# PF3D7_0611900 (Lsm12, putative) in Plasmodium falciparum

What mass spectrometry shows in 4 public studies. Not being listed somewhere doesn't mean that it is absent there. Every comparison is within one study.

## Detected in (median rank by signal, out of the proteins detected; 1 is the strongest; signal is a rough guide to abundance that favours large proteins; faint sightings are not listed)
gametocytes; no. 760 of 4300 (1 study)
cultured cells; no. 1200 of 3800 (2 studies, 1000 to 1400)
stage V gametocytes; no. 1400 of 2300 (1 study)
asexual blood stage (Plasmodium falciparum with Homo sapiens); no. 2300 of 5900 (1 study)